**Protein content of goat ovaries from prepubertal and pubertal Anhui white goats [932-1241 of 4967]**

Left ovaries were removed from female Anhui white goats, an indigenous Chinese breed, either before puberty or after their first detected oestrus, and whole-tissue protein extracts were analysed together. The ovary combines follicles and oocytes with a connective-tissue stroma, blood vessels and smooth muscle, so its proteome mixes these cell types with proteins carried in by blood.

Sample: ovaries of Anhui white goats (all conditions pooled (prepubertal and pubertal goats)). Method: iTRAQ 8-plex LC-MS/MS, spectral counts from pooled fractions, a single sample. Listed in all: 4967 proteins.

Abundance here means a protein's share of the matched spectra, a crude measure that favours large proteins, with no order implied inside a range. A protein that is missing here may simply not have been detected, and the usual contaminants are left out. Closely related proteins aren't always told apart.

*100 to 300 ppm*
Symbol	Name
A0A452DPJ3	Ig-like domain-containing protein
A0A452DRB5	Laminin G domain-containing protein
A0A452ESE7	Enhancer of rudimentary homolog
A0A452FL43	Nicalin
A0A8C2NRK6	Tropomyosin 4
A0A8C2P8I1	PH domain-containing protein
A0A8C2PN69	Phosphoinositide phospholipase C
A0A8C2QWY7	Milk fat globule EGF and factor V/VIII domain containing
A0A8C2RH46	Myocilin
A0A8C2RK74	Glyoxalase domain-containing protein 4
A0A8C2RLZ5	Splicing factor U2AF subunit
A0A8C2RNZ8	DNA repair nuclease/redox regulator APEX1
A0A8C2RV80	Collagen alpha-3(VI) chain
A0A8C2S6Q6	Zinc finger protein 638
A0A8C2SDV4	Dynamin-2
A0A8C2SJL9	DCC-interacting protein 13-alpha
A0A8C2SL01	acylaminoacyl-peptidase
A0A8C2XTH1	Serpin domain-containing protein
AASS	Alpha-aminoadipic semialdehyde synthase, mitochondrial
ACAD8	Isobutyryl-CoA dehydrogenase, mitochondrial
ACAD9	Complex I assembly factor ACAD9, mitochondrial
ACAT1	Acetyl-CoA acetyltransferase, mitochondrial
ACSF2	Medium-chain acyl-CoA ligase ACSF2, mitochondrial
AFDN	Afadin
AFG3L2	AFG3 like matrix AAA peptidase subunit 2
AIMP2	Aminoacyl tRNA synthase complex-interacting multifunctional protein 2
AKAP9	A-kinase anchoring protein 9
AKT2	non-specific serine/threonine protein kinase
ALPL	Alkaline phosphatase
AMPD2	AMP deaminase 2
ANKFY1	Rabankyrin-5
ANXA7	Annexin
AP1B1	AP complex subunit beta
AP1G1	AP-1 complex subunit gamma
API5	Apoptosis inhibitor 5
APOA2	Apolipoprotein A-II
APOE	Apolipoprotein E
APPL2	DCC-interacting protein 13-beta
ARFGAP3	ADP-ribosylation factor GTPase-activating protein 3
ARPC5	Actin-related protein 2/3 complex subunit 5
ATP5PD	ATP synthase peripheral stalk subunit d, mitochondrial
AZGP1	Zinc-alpha-2-glycoprotein
B2M	Beta-2-microglobulin
BAZ1B	Tyrosine-protein kinase BAZ1B
BLVRA	Biliverdin reductase A
BLVRB	Flavin reductase (NADPH)
BPNT1	3'(2'),5'-bisphosphate nucleotidase 1
CA2	Carbonic anhydrase
CACYBP	Calcyclin-binding protein
CAMK2D	calcium/calmodulin-dependent protein kinase
CAP2	Adenylyl cyclase-associated protein
CAPN5	Calpain-5
CAPZA2	F-actin-capping protein subunit alpha
CASK	Peripheral plasma membrane protein CASK
CAST	Calpastatin
CAVIN2	Caveolae associated protein 2
CDC37	Hsp90 co-chaperone Cdc37
CDC42BPB	Serine/threonine-protein kinase MRCK beta
CDC5L	Cell division cycle 5-like protein
CDK5	Cyclin-dependent kinase 5
CHMP2A	Charged multivesicular body protein 2A
CKB	Creatine kinase B-type
CLIC4	Chloride intracellular channel protein
CNP	2',3'-cyclic-nucleotide 3'-phosphodiesterase
COL4A4	Collagen type IV alpha 4 chain
COPE	Coatomer subunit epsilon
COPS3	COP9 signalosome complex subunit 3
CORO1B	Coronin
CORO2B	Coronin
COTL1	Coactosin-like protein
CPD	Carboxypeptidase D
CPSF6	Cleavage and polyadenylation specificity factor subunit 6
CPT2	Carnitine O-palmitoyltransferase 2, mitochondrial
CREPT	Regulation of nuclear pre-mRNA domain-containing protein
CRTAP	Cartilage-associated protein
CRYZ	Quinone oxidoreductase
CSAD	Cysteine sulfinic acid decarboxylase
CSK	Tyrosine-protein kinase
CTBP1	C-terminal-binding protein 1
CUL1	Cullin-1
CUL3	Cullin-3
CUL5	Cullin-5
CUL7	Cullin 7
CYP11A1	Cholesterol side-chain cleavage enzyme, mitochondrial
DAG1	Dystroglycan 1
DCTN2	Dynactin subunit 2
DEK	Protein DEK
DIAPH1	Protein diaphanous homolog 1
DLAT	Acetyltransferase component of pyruvate dehydrogenase complex
DLD	Dihydrolipoyl dehydrogenase
DOCK1	Dedicator of cytokinesis 1
DST	Dystonin
EFHD2	EF-hand domain family member D2
EIF2A	Eukaryotic translation initiation factor 2A
EIF3E	Eukaryotic translation initiation factor 3 subunit E
ELAVL1	ELAV-like protein
EML3	Echinoderm microtubule-associated protein-like 3
EML4	Echinoderm microtubule-associated protein-like 4
EPS15	Epidermal growth factor receptor substrate 15
ERAP2	Aminopeptidase
ERC1	ELKS/RAB6-interacting/CAST family member 1
EXOC7	Exocyst complex component 7
FBLN5	Fibulin-5
FDXR	NADPH:adrenodoxin oxidoreductase, mitochondrial
FLOT1	Flotillin
GAMT	Guanidinoacetate N-methyltransferase
GBA1	Glucosylceramidase
GLRX3	Glutaredoxin-3
GMPR2	GMP reductase
GNA13	G protein subunit alpha 13
GNAS	Guanine nucleotide-binding protein G(s) subunit alpha
GNB4	G protein subunit beta 4
GOLIM4	Golgi integral membrane protein 4
GSDME	Gasdermin E
GSR	Glutathione reductase
GUSB	Beta-glucuronidase
H1-5	H1.5 linker histone, cluster member
H2BC5	Histone H2B
H6PD	GDH/6PGL endoplasmic bifunctional protein
HAPLN1	Hyaluronan and proteoglycan link protein 1
HECTD1	E3 ubiquitin-protein ligase
HEXA	Beta-hexosaminidase
HINT1	Histidine triad nucleotide binding protein 1
HMCN1	Hemicentin-1
HNRNPAB	Heterogeneous nuclear ribonucleoprotein A/B
HNRNPH3	Heteroous nuclear ribonucleoprotein H3
HPRT1	Hypoxanthine phosphoribosyltransferase
HSD17B1	Alpha-N-acetylglucosaminidase
HSPB6	Heat shock protein beta-6
HYI	Putative hydroxypyruvate isomerase
ILVBL	2-hydroxyacyl-CoA lyase 2
INHA	Inhibin alpha chain
INHBA	Inhibin beta A chain
IPO4	Importin 4
IVNS1ABP	Influenza virus NS1A binding protein
JUP	Junction plakoglobin
KLC1	Kinesin light chain
LANCL2	LanC-like protein 2
LGALS3BP	Galectin-3-binding protein
LIMA1	LIM domain and actin binding 1
LNPEP	Leucyl-cystinyl aminopeptidase
LOC102168967	EF-hand domain-containing protein
LOC102169182	Large ribosomal subunit protein uL14
LOC102170693	Anaphylatoxin-like domain-containing protein
LOC102179291	Cytochrome c oxidase subunit 5B, mitochondrial
LOC102179869	Large ribosomal subunit protein uL18
LOC102181144	Acyl-CoA dehydrogenase family member 10
LOC102183616	Cytochrome b-c1 complex subunit 7
LOC106503036	Large ribosomal subunit protein eL33
LOC108633505	Ig-like domain-containing protein
LZIC	Protein LZIC
MACROH2A2	Core histone macro-H2A
MAN2B1	Alpha-mannosidase
MAOA	Amine oxidase
MAOB	Amine oxidase
MAP2K2	Dual specificity mitogen-activated protein kinase kinase 2
MAPK1	Mitogen-activated protein kinase
MIA3	Transport and Golgi organization protein 1 homolog
MICAL1	[F-actin]-monooxygenase MICAL1
MLEC	Malectin
MMP2	72 kDa type IV collagenase
MMRN1	Multimerin-1
MOGS	Mannosyl-oligosaccharide glucosidase
MTAP	S-methyl-5'-thioadenosine phosphorylase
MTPN	Myotrophin
MYL9	Myosin light chain 9
NADK2	NAD kinase 2, mitochondrial
NANS	N-acetylneuraminate-9-phosphate synthase
NAPA	NSF attachment protein alpha
NARS1	Asparagine--tRNA ligase, cytoplasmic
NASP	Nuclear autoantigenic sperm protein
NDRG2	Protein NDRG2
NDUFV1	NADH dehydrogenase [ubiquinone] flavoprotein 1, mitochondrial
NEK9	Serine/threonine-protein kinase Nek9
NIPSNAP2	Nipsnap homolog 2
NIT2	Omega-amidase NIT2
NME2	Nucleoside diphosphate kinase
NOP56	Nucleolar protein 56
NPLOC4	Nuclear protein localization protein 4 homolog
NUDC	Nuclear migration protein nudC
NUP153	Nuclear pore complex protein Nup153
NUP98	Nuclear pore complex protein Nup98-Nup96
NUTF2	Nuclear transport factor 2
OAS1	2'-5' oligoadenylate synthase
OBSL1	Obscurin-like protein 1
OLA1	Obg-like ATPase 1
OXCT1	Succinyl-CoA:3-ketoacid-coenzyme A transferase
PABPC4	Polyadenylate-binding protein
PAFAH1B1	Platelet-activating factor acetylhydrolase IB subunit alpha
PAFAH1B2	Platelet-activating factor acetylhydrolase IB subunit alpha2
PAPSS1	Bifunctional 3'-phosphoadenosine 5'-phosphosulfate synthase 1
PCBP2	Poly(rC) binding protein 2
PCNA	DNA sliding clamp PCNA
PCOLCE	Procollagen C-endopeptidase enhancer
PDCD4	Programmed cell death protein 4
PDHB	Pyruvate dehydrogenase E1 component subunit beta
PDLIM1	PDZ and LIM domain 1
PDLIM4	PDZ and LIM domain protein 4
PDLIM5	PDZ and LIM domain 5
PDS5A	PDS5 cohesin associated factor A
PDXK	Pyridoxal kinase
PFKM	ATP-dependent 6-phosphofructokinase
PGLS	6-phosphogluconolactonase
PGM2	Phosphopentomutase
PGRMC1	Membrane-associated progesterone receptor component 1
PLAA	Phospholipase A-2-activating protein
PLG	Plasminogen
PLIN4	Perilipin-4
PLOD1	Procollagen-lysine,2-oxoglutarate 5-dioxygenase 1
PNN	Pinin
POGLUT2	Protein O-glucosyltransferase 2
POGLUT3	Protein O-glucosyltransferase 3
PPA2	inorganic diphosphatase
PPP2CB	Serine/threonine-protein phosphatase
PRKAR2A	cAMP-dependent protein kinase type II-alpha regulatory subunit
PRPF19	Pre-mRNA-processing factor 19
PRPS2	Ribose-phosphate pyrophosphokinase 2
PSMA4	Proteasome subunit alpha type
PSMA5	Proteasome subunit alpha type
PSMA6	Proteasome subunit alpha type
PSMB6	Proteasome subunit beta
PSMD3	26S proteasome non-ATPase regulatory subunit 3
PSMD4	26S proteasome non-ATPase regulatory subunit 4
PSMD8	26S proteasome non-ATPase regulatory subunit 8
PTGR3	15-oxoprostaglandin 13-reductase
PXDN	Lactoperoxidase
PYCR1	Pyrroline-5-carboxylate reductase
RAB3GAP2	RAB3 GTPase activating non-catalytic protein subunit 2
RAB6A	RAB6A, member RAS onco family
RABEP2	Rab GTPase-binding effector protein 2
RAI14	Retinoic acid induced 14
RANGAP1	Ran GTPase-activating protein 1
RAVER1	Ribonucleoprotein PTB-binding 1
RBM12	RNA-binding protein 12
RBM39	RNA-binding protein 39
RBM4B	RNA binding motif protein 4B
RBP4	Retinol-binding protein
RNPEP	Aminopeptidase B
RO60	RNA-binding protein RO60
RPA1	Replication protein A subunit
RPAP3	RNA polymerase II-associated protein 3
RPL13A	Large ribosomal subunit protein uL13
RPL28	Large ribosomal subunit protein eL28
RPL7	Large ribosomal subunit protein uL30
RPL7A	60S ribosomal protein L7a
RPL9	Large ribosomal subunit protein uL6
RPS11	Small ribosomal subunit protein uS17
RPS17	Small ribosomal subunit protein eS17
RPS7	40S ribosomal protein S7
RRM1	Ribonucleoside-diphosphate reductase
SAE1	SUMO-activating enzyme subunit 1
SAMHD1	Deoxynucleoside triphosphate triphosphohydrolase SAMHD1
SARM1	NAD(+) hydrolase SARM1
SART1	Spliceosome associated factor 1, recruiter of U4/U6.U5 tri-snRNP
SBDS	Ribosome maturation protein SBDS
SCP2	Sterol carrier protein 2
SCRIB	Protein scribble homolog
SEC24D	SEC24 homolog D, COPII coat complex component
SHBG	Sex hormone-binding globulin
SKIC3	Superkiller complex protein 3
SLC3A2	Solute carrier family 3 member 2
SLC44A2	Choline transporter-like protein
SMARCA2	SWI/SNF related BAF chromatin remodeling complex subunit ATPase 2
SMC4	Structural maintenance of chromosomes protein
SMCHD1	Structural maintenance of chromosomes flexible hinge domain-containing protein 1
SNRPB	Small nuclear ribonucleoprotein-associated protein
SNX6	Sorting nexin
SOD2	Superoxide dismutase
SOD3	Superoxide dismutase
SORBS1	Sorbin and SH3 domain containing 1
SPAG9	C-Jun-amino-terminal kinase-interacting protein 4
SQOR	Sulfide:quinone oxidoreductase, mitochondrial
SRP54	Signal recognition particle 54 kDa protein
SRP68	Signal recognition particle subunit SRP68
SRP72	Signal recognition particle subunit SRP72
STOM	Stomatin
STT3B	Dolichyl-diphosphooligosaccharide--protein glycosyltransferase subunit STT3B
STUB1	E3 ubiquitin-protein ligase CHIP
STXBP1	Syntaxin-binding protein 1
SUB1	Activated RNA polymerase II transcriptional coactivator p15
SUPT6H	Transcription elongation factor SPT6
TBC1D15	TBC1 domain family member 15
TCEA1	Transcription elongation factor
TGFB1I1	Transforming growth factor beta-1-induced transcript 1 protein
TJP2	Tight junction protein 2
TLL2	Metalloendopeptidase
TMOD3	Tropomodulin 3
TNC	Tenascin
TNPO1	Transportin-1
TOP1	DNA topoisomerase I
TOR1AIP1	Torsin-1A-interacting protein 1
TUBB	Tubulin beta chain
TWF1	Twinfilin-1
UACA	Uveal autoantigen with coiled-coil domains and ankyrin repeats
UBE4B	Ubiquitin conjugation factor E4
UBQLN1	Ubiquilin 1
UFL1	E3 UFM1-protein ligase 1
UGDH	UDP-glucose 6-dehydrogenase
UMPS	Uridine 5'-monophosphate synthase
UNC45A	Protein unc-45 homolog A
USP47	Ubiquitin carboxyl-terminal hydrolase 47
VAPA	Vesicle-associated membrane protein-associated protein A
VPS26A	VPS26 retromer complex component A
VWA8	von Willebrand factor A domain-containing protein 8
XPO7	Exportin 7
YWHAB	Tyrosine 3-monooxygenase/tryptophan 5-monooxygenase activation protein beta
ZC3HAV1	Poly [ADP-ribose] polymerase
ZFR	Zinc finger RNA-binding protein
ZP3	Zona pellucida sperm-binding protein 3
ZYX	Zyxin